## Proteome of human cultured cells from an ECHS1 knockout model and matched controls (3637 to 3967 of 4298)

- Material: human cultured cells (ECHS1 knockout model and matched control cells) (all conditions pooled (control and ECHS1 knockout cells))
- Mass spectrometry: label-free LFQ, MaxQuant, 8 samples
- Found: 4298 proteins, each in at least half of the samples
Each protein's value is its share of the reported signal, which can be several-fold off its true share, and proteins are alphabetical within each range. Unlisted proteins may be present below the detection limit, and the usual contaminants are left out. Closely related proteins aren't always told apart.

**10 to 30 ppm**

| Gene | Name |
| --- | --- |
| ABR | Active breakpoint cluster region-related protein |
| ACTR5 | Actin-related protein 5 |
| ACY1 | Aminoacylase-1 |
| ADD3 | Gamma-adducin |
| AFG2A | ATPase family gene 2 protein homolog A |
| AGRN | Agrin |
| AIFM2 | Ferroptosis suppressor protein 1 |
| ALAS1 | 5-aminolevulinate synthase, non-specific, mitochondrial |
| ALG10/ALG10B | Dol-P-Glc:Glc(2)Man(9)GlcNAc(2)-PP-Dol alpha-1,2-glucosyltransferase |
| ANKFY1 | Rabankyrin-5 |
| APOE | Apolipoprotein E |
| APTX | Aprataxin |
| ARFGEF1 | Brefeldin A-inhibited guanine nucleotide-exchange protein 1 |
| ARHGAP35 | Rho GTPase-activating protein 35 |
| ARHGAP5 | Rho GTPase-activating protein 5 |
| ARHGDIB | Rho GDP-dissociation inhibitor 2 |
| ARHGEF12 | Rho guanine nucleotide exchange factor 12 |
| ARID2 | AT-rich interactive domain-containing protein 2 |
| ASAP1 | Arf-GAP with SH3 domain, ANK repeat and PH domain-containing protein 1 |
| AUH | Methylglutaconyl-CoA hydratase, mitochondrial |
| B4GALT7 | Beta-1,4-galactosyltransferase 7 |
| BAG5 | BAG family molecular chaperone regulator 5 |
| BAIAP2 | BAR/IMD domain-containing adapter protein 2 |
| BCL2 | Apoptosis regulator Bcl-2 |
| BICD2 | Protein bicaudal D homolog 2 |
| BLMH | Bleomycin hydrolase |
| BPTF | Nucleosome-remodeling factor subunit BPTF |
| BRD7 | Bromodomain-containing protein 7 |
| BST1 | ADP-ribosyl cyclase/cyclic ADP-ribose hydrolase 2 |
| C1orf43 | Protein C1orf43 |
| CARMIL2 | Capping protein, Arp2/3 and myosin-I linker protein 2 |
| CASP3 | Caspase-3 |
| CBL | E3 ubiquitin-protein ligase CBL |
| CCDC9 | Coiled-coil domain-containing protein 9 |
| CCDC90B | Coiled-coil domain-containing protein 90B, mitochondrial |
| CD2BP2 | CD2 antigen cytoplasmic tail-binding protein 2 |
| CDC16 | Cell division cycle protein 16 homolog |
| CDK13 | Cyclin-dependent kinase 13 |
| CEMIP2 | Cell surface hyaluronidase CEMIP2 |
| CHAF1A | Chromatin assembly factor 1 subunit A |
| CHD8 | Chromodomain-helicase-DNA-binding protein 8 |
| CLASP1 | CLIP-associating protein 1 |
| CLEC2B | C-type lectin domain family 2 member B |
| CMTM6 | CKLF-like MARVEL transmembrane domain-containing protein 6 |
| CNOT3 | CCR4-NOT transcription complex subunit 3 |
| CNOT9 | CCR4-NOT transcription complex subunit 9 |
| COIL | Coilin |
| CRELD1 | Protein disulfide isomerase CRELD1 |
| CSTF2T | Cleavage stimulation factor subunit 2 tau variant |
| CXADR | Coxsackievirus and adenovirus receptor |
| CYP1B1 | Cytochrome P450 1B1 |
| CYP2J2 | Cytochrome P450 2J2 |
| DAB2 | Disabled homolog 2 |
| DCTD | Deoxycytidylate deaminase |
| DDAH2 | Putative hydrolase DDAH2 |
| DDX28 | Probable ATP-dependent RNA helicase DDX28 |
| DERPC | Decreased expression in renal and prostate cancer protein |
| DIP2B | Disco-interacting protein 2 homolog B |
| DLGAP4 | Disks large-associated protein 4 |
| DNMBP | Dynamin-binding protein |
| DPP3 | Dipeptidyl peptidase 3 |
| DTNA | Dystrobrevin alpha |
| EDC3 | Enhancer of mRNA-decapping protein 3 |
| EED | Polycomb protein EED |
| ELP1 | Elongator complex protein 1 |
| EMILIN2 | EMILIN-2 |
| EML2 | Echinoderm microtubule-associated protein-like 2 |
| EPCAM | Epithelial cell adhesion molecule |
| EPS15L1 | Epidermal growth factor receptor substrate 15-like 1 |
| EPS8 | Epidermal growth factor receptor kinase substrate 8 |
| ERCC3 | General transcription and DNA repair factor IIH helicase/translocase subunit XPB |
| ERI1 | 3'-5' exoribonuclease 1 |
| F2R | Proteinase-activated receptor 1 |
| FAM20B | Glycosaminoglycan xylosylkinase |
| FAM234B | Protein FAM234B |
| FASTKD1 | FAST kinase domain-containing protein 1, mitochondrial |
| FASTKD3 | FAST kinase domain-containing protein 3, mitochondrial |
| FBN2 | Fibrillin-2 |
| FBXL20 | F-box/LRR-repeat protein 20 |
| FMNL3 | Formin-like protein 3 |
| FNTA | Protein farnesyltransferase/geranylgeranyltransferase type-1 subunit alpha |
| FUCA1 | Tissue alpha-L-fucosidase |
| FZD2/FZD7 | Frizzled-2 |
| GALNS | N-acetylgalactosamine-6-sulfatase |
| GALNT4 | Polypeptide N-acetylgalactosaminyltransferase 4 |
| GGCX | Vitamin K-dependent gamma-carboxylase |
| GPC6 | Glypican-6 |
| GPRC5C | G-protein coupled receptor family C group 5 member C |
| GSK3A | Glycogen synthase kinase-3 alpha |
| GTF2H2C/GTF2H2 | General transcription factor IIH subunit 2-like protein |
| GTF3C3 | General transcription factor 3C polypeptide 3 |
| HAGH | Hydroxyacylglutathione hydrolase, mitochondrial |
| HAUS5 | HAUS augmin-like complex subunit 5 |
| HAUS8 | HAUS augmin-like complex subunit 8 |
| HEBP2 | Heme-binding protein 2 |
| HMBS | Porphobilinogen deaminase |
| HSD17B8 | (3R)-3-hydroxyacyl-CoA dehydrogenase |
| IMPA1 | Inositol monophosphatase 1 |
| INPP5A | Inositol polyphosphate-5-phosphatase A |
| INTS1 | Integrator complex subunit 1 |
| INTS13 | Integrator complex subunit 13 |
| INTS4 | Integrator complex subunit 4 |
| INTS6 | Integrator complex subunit 6 |
| INTS9 | Integrator complex subunit 9 |
| IPO11 | Importin-11 |
| KCNN4 | Intermediate conductance calcium-activated potassium channel protein 4 |
| KDM5D/KDM5C/KDM5B | Lysine-specific demethylase 5D |
| KLC2 | Kinesin light chain 2 |
| KTI12 | Protein KTI12 homolog |
| LARP7 | La-related protein 7 |
| LAT2 | Linker for activation of T-cells family member 2 |
| LIX1L | LIX1-like protein |
| LMBRD2 | G-protein coupled receptor-associated protein LMBRD2 |
| LMO7 | LIM domain only protein 7 |
| LRCH1 | Leucine-rich repeat and calponin homology domain-containing protein 1 |
| LRP10 | Low-density lipoprotein receptor-related protein 10 |
| LRRC8D | Volume-regulated anion channel subunit LRRC8D |
| LSM14A | Protein LSM14 homolog A |
| LZTFL1 | Leucine zipper transcription factor-like protein 1 |
| MAGED2 | Melanoma-associated antigen D2 |
| MAP4K5 | Mitogen-activated protein kinase kinase kinase kinase 5 |
| MAP7D1 | MAP7 domain-containing protein 1 |
| MB21D2 | Nucleotidyltransferase MB21D2 |
| MBOAT1 | Membrane-bound glycerophospholipid O-acyltransferase 1 |
| MCMBP | Mini-chromosome maintenance complex-binding protein |
| MCUB | Calcium uniporter regulatory subunit MCUb, mitochondrial |
| MDN1 | Midasin |
| MED14 | Mediator of RNA polymerase II transcription subunit 14 |
| METTL17 | Ribosome assembly protein METTL17, mitochondrial |
| MGA | MAX gene-associated protein |
| MGAT4B | Alpha-1,3-mannosyl-glycoprotein 4-beta-N-acetylglucosaminyltransferase B |
| MLST8 | Target of rapamycin complex subunit LST8 |
| MLYCD | Malonyl-CoA decarboxylase, mitochondrial |
| MND1 | Meiotic nuclear division protein 1 homolog |
| MPP2 | MAGUK p55 subfamily member 2 |
| MRM1 | rRNA methyltransferase 1, mitochondrial |
| MRS2 | Magnesium transporter MRS2 homolog, mitochondrial |
| MSRA | Mitochondrial peptide methionine sulfoxide reductase |
| MTRF1L | Peptide chain release factor 1-like, mitochondrial |
| MYD88 | Myeloid differentiation primary response protein MyD88 |
| NAGLU | Alpha-N-acetylglucosaminidase |
| NCBP3 | Nuclear cap-binding protein subunit 3 |
| NDRG3 | Protein NDRG3 |
| NEMF | Ribosome quality control complex subunit NEMF |
| NEO1 | Neogenin |
| NFAT5 | Nuclear factor of activated T-cells 5 |
| NHEJ1 | Non-homologous end-joining factor 1 |
| NME3 | Nucleoside diphosphate kinase 3 |
| NOB1 | RNA-binding protein NOB1 |
| NOL10 | Nucleolar protein 10 |
| NRDC | Nardilysin |
| NSMCE3 | Non-structural maintenance of chromosomes element 3 homolog |
| NT5C2 | Cytosolic purine 5'-nucleotidase |
| NUCKS1 | Nuclear ubiquitous casein and cyclin-dependent kinase substrate 1 |
| NUP50 | Nuclear pore complex protein Nup50 |
| NUS1 | Dehydrodolichyl diphosphate synthase complex subunit NUS1 |
| OCRL | Inositol polyphosphate 5-phosphatase OCRL |
| OGT | UDP-N-acetylglucosamine--peptide N-acetylglucosaminyltransferase 110 kDa subunit |
| OSBPL1A | Oxysterol-binding protein-related protein 1 |
| OSBPL5 | Oxysterol-binding protein-related protein 5 |
| OTULINL | Inactive ubiquitin thioesterase OTULINL |
| PAFAH1B3 | Platelet-activating factor acetylhydrolase IB subunit alpha1 |
| PAPOLA | Poly(A) polymerase alpha |
| PCYT1A | Choline-phosphate cytidylyltransferase A |
| PDE6D | Retinal rod rhodopsin-sensitive cGMP 3',5'-cyclic phosphodiesterase subunit delta |
| PDSS2 | All trans-polyprenyl-diphosphate synthase PDSS2 |
| PEX13 | Peroxisomal membrane protein PEX13 |
| PEX16 | Peroxisomal membrane protein PEX16 |
| PFDN4 | Prefoldin subunit 4 |
| PGLS | 6-phosphogluconolactonase |
| PGP | Glycerol-3-phosphate phosphatase |
| PHF3 | PHD finger protein 3 |
| PI4KA | Phosphatidylinositol 4-kinase alpha |
| PITPNA | Phosphatidylinositol transfer protein alpha isoform |
| PKP3 | Plakophilin-3 |
| PLBD2 | Putative phospholipase B-like 2 |
| PLD2 | Phospholipase D2 |
| PNKD | Probable thioesterase PNKD |
| POFUT2 | GDP-fucose protein O-fucosyltransferase 2 |
| POGLUT2 | Protein O-glucosyltransferase 2 |
| POLR2I | DNA-directed RNA polymerase II subunit RPB9 |
| POM121/POM121C | Nuclear envelope pore membrane protein POM 121 |
| PPIC | Peptidyl-prolyl cis-trans isomerase C |
| PPP1R2/PPP1R2B | Protein phosphatase inhibitor 2 |
| PREP | Prolyl endopeptidase |
| PRKD3 | Serine/threonine-protein kinase D3 |
| PRKRA | Interferon-inducible double-stranded RNA-dependent protein kinase activator A |
| PRPSAP1 | Phosphoribosyl pyrophosphate synthase-associated protein 1 |
| PRRC2C | Protein PRRC2C |
| PSMD5 | 26S proteasome non-ATPase regulatory subunit 5 |
| PTPRM | Receptor-type tyrosine-protein phosphatase mu |
| PTRH1 | Peptidyl-tRNA hydrolase |
| PUM1 | Pumilio homolog 1 |
| PWP1 | Periodic tryptophan protein 1 homolog |
| PXDN | Peroxidasin homolog |
| QTRT1 | Queuine tRNA-ribosyltransferase catalytic subunit 1 |
| RAB11FIP5 | Rab11 family-interacting protein 5 |
| RAB39A | Ras-related protein Rab-39A |
| RAB4B | Ras-related protein Rab-4B |
| RBFA | Putative ribosome-binding factor A, mitochondrial |
| RBMS2 | RNA-binding motif, single-stranded-interacting protein 2 |
| RFX5 | DNA-binding protein RFX5 |
| RIN3 | Ras and Rab interactor 3 |
| RIPOR1 | Rho family-interacting cell polarization regulator 1 |
| RNASET2 | Ribonuclease T2 |
| RNF145 | RING finger protein 145 |
| RNF20 | E3 ubiquitin-protein ligase BRE1A |
| ROR2 | Tyrosine-protein kinase transmembrane receptor ROR2 |
| RPRD2 | Regulation of nuclear pre-mRNA domain-containing protein 2 |
| RRAGC | Ras-related GTP-binding protein C |
| RREB1 | Ras-responsive element-binding protein 1 |
| RSF1 | Remodeling and spacing factor 1 |
| RUFY1 | RUN and FYVE domain-containing protein 1 |
| SACS | Sacsin |
| SCAF11 | Protein SCAF11 |
| SCYL2 | SCY1-like protein 2 |
| SDAD1 | Protein SDA1 homolog |
| SEC23IP | SEC23-interacting protein |
| SERPINB1 | Leukocyte elastase inhibitor |
| SERPINB8 | Serpin B8 |
| SERPINE2 | Glia-derived nexin |
| SH3GLB1 | Endophilin-B1 |
| SHMT1 | Serine hydroxymethyltransferase, cytosolic |
| SIX1/SIX2 | Homeobox protein SIX1 |
| SLC12A2 | Solute carrier family 12 member 2 |
| SLC12A4 | Solute carrier family 12 member 4 |
| SLC19A2 | Thiamine transporter 1 |
| SLC25A17 | Peroxisomal membrane protein PMP34 |
| SLC25A35 | Solute carrier family 25 member 35 |
| SLC35B1 | Solute carrier family 35 member B1 |
| SLC41A3 | Solute carrier family 41 member 3 |
| SMIM13 | Small integral membrane protein 13 |
| SNTB1 | Beta-1-syntrophin |
| SORBS3 | Vinexin |
| SP100 | Nuclear autoantigen Sp-100 |
| SPC25 | Kinetochore protein Spc25 |
| SPEN | Msx2-interacting protein |
| SPG21 | Maspardin |
| SPRY2 | Protein sprouty homolog 2 |
| SRSF11 | Serine/arginine-rich splicing factor 11 |
| STAU2 | Double-stranded RNA-binding protein Staufen homolog 2 |
| SUGCT | Succinyl-CoA:glutarate CoA-transferase |
| SUGP2 | SURP and G-patch domain-containing protein 2 |
| SUMF1 | Formylglycine-generating enzyme |
| SVIL | Supervillin |
| SYTL4 | Synaptotagmin-like protein 4 |
| TAF9/TAF9B | Transcription initiation factor TFIID subunit 9 |
| TAOK3 | Serine/threonine-protein kinase TAO3 |
| TBP/TBPL2 | TATA-box-binding protein |
| TCF12 | Transcription factor 12 |
| TFIP11 | Tuftelin-interacting protein 11 |
| TGFBI | Transforming growth factor-beta-induced protein ig-h3 |
| THEM4 | Acyl-coenzyme A thioesterase THEM4 |
| TMCC3 | Transmembrane and coiled-coil domain protein 3 |
| TMEM164 | Transmembrane protein 164 |
| TMEM177 | Transmembrane protein 177 |
| TMEM192 | Transmembrane protein 192 |
| TMEM38B | Trimeric intracellular cation channel type B |
| TMEM87B | Transmembrane protein 87B |
| TOR1A | Torsin-1A |
| TRAM2 | Translocating chain-associated membrane protein 2 |
| TRIO | Triple functional domain protein |
| TRMT2B | tRNA (uracil-5-)-methyltransferase homolog B |
| TRMT61A | tRNA (adenine(58)-N(1))-methyltransferase catalytic subunit TRMT61A |
| TSPAN15 | Tetraspanin-15 |
| TTC13 | Tetratricopeptide repeat protein 13 |
| TXLNA | Alpha-taxilin |
| TYSND1 | Peroxisomal leader peptide-processing protease |
| UBA6 | Ubiquitin-like modifier-activating enzyme 6 |
| UBE2J2 | Ubiquitin-conjugating enzyme E2 J2 |
| UBE2S | Ubiquitin-conjugating enzyme E2 S |
| UBE3A | Ubiquitin-protein ligase E3A |
| ULBP1 | UL16-binding protein 1 |
| ULBP3 | UL16-binding protein 3 |
| UXS1 | UDP-glucuronic acid decarboxylase 1 |
| VAC14 | Protein VAC14 homolog |
| VARS2 | Valine--tRNA ligase, mitochondrial |
| VPS13C | Intermembrane lipid transfer protein VPS13C |
| VPS33B | Vacuolar protein sorting-associated protein 33B |
| VPS4A | Vacuolar protein sorting-associated protein 4A |
| VPS52 | Vacuolar protein sorting-associated protein 52 homolog |
| WDR33 | pre-mRNA 3' end processing protein WDR33 |
| WIZ | Protein Wiz |
| XPO7 | Exportin-7 |
| ZBTB33 | Transcriptional regulator Kaiso |
| ZC3H13 | Zinc finger CCCH domain-containing protein 13 |
| ZCCHC9 | Zinc finger CCHC domain-containing protein 9 |
| ZDHHC13 | Palmitoyltransferase ZDHHC13 |
| ZDHHC20 | Palmitoyltransferase ZDHHC20 |
| ZDHHC5 | Palmitoyltransferase ZDHHC5 |
| ZEB1/ZEB2 | Zinc finger E-box-binding homeobox 1 |
| ZNF512 | Zinc finger protein 512 |
| ZNF512B | Zinc finger protein 512B |

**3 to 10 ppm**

| Symbol | Description |
| --- | --- |
| ABCB6 | ATP-binding cassette sub-family B member 6 |
| ATAD2 | ATPase family AAA domain-containing protein 2 |
| BRPF1 | Peregrin |
| BUD23 | 18S rRNA (guanine-N(7))-methyltransferase |
| C15orf61 | Uncharacterized protein C15orf61 |
| CDC40 | Pre-mRNA-processing factor 17 |
| CDK6 | Cyclin-dependent kinase 6 |
| CNNM3 | Metal transporter CNNM3 |
| CTNNAL1 | Alpha-catulin |
| DAAM1 | Disheveled-associated activator of morphogenesis 1 |
| FANCI | Fanconi anemia group I protein |
| GET1 | Guided entry of tail-anchored proteins factor 1 |
| IGSF3 | Immunoglobulin superfamily member 3 |
| INF2 | Inverted formin-2 |
| ITPRID2 | Protein ITPRID2 |
| LOXL2 | Lysyl oxidase homolog 2 |
| LRRC37A3/LRRC37A/LRRC37A2 | Leucine-rich repeat-containing protein 37A3 |
| MSRB2 | Methionine-R-sulfoxide reductase B2, mitochondrial |
| MTFMT | Methionyl-tRNA formyltransferase, mitochondrial |
| MTO1 | 5-taurinomethyluridine-[tRNA] synthase subunit MTO1, mitochondrial |
| NAGA | Alpha-N-acetylgalactosaminidase |
| NLRX1 | NLR family member X1 |
| NTHL1 | Endonuclease III-like protein 1 |
| PAPSS1 | Bifunctional 3'-phosphoadenosine 5'-phosphosulfate synthase 1 |
| PLCB3 | 1-phosphatidylinositol 4,5-bisphosphate phosphodiesterase beta-3 |
| POMGNT2 | Protein O-linked-mannose beta-1,4-N-acetylglucosaminyltransferase 2 |
| SIPA1L3 | Signal-induced proliferation-associated 1-like protein 3 |
| SLC30A5 | Proton-coupled zinc antiporter SLC30A5 |
| SP4 | Transcription factor Sp4 |
| TAF8 | Transcription initiation factor TFIID subunit 8 |
| TBC1D4 | TBC1 domain family member 4 |
| TP53 | Cellular tumor antigen p53 |
| UCHL3 | Ubiquitin carboxyl-terminal hydrolase isozyme L3 |
| VPS18 | Vacuolar protein sorting-associated protein 18 homolog |
| WNK1 | Serine/threonine-protein kinase WNK1 |
| YIPF1 | Protein YIPF1 |
| ZNF330 | Zinc finger protein 330 |
| ZNF346 | Zinc finger protein 346 |